== TCDM_01947 (ABC transporter) in Trypanosoma cruzi ==

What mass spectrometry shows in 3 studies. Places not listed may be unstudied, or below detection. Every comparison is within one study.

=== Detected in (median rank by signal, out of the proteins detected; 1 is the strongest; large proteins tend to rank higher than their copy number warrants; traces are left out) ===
- cultured cells: #1300 of 3200 (3 studies, 900 to 1900)

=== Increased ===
- Trypanosoma cruzi Sylvio X10 metacyclic trypomastigotes purified from culture vs Trypanosoma cruzi Sylvio X10 epimastigotes from axenic culture; metacyclic trypomastigotes vs epimastigotes: 1.4-fold (n=4)
- Trypanosoma cruzi Sylvio X10 cell culture-derived trypomastigotes from infected H9-C2 cardiomyocyte cultures vs Trypanosoma cruzi Sylvio X10 epimastigotes from axenic culture; cell-derived trypomastigotes vs epimastigotes: 2.2-fold (n=4)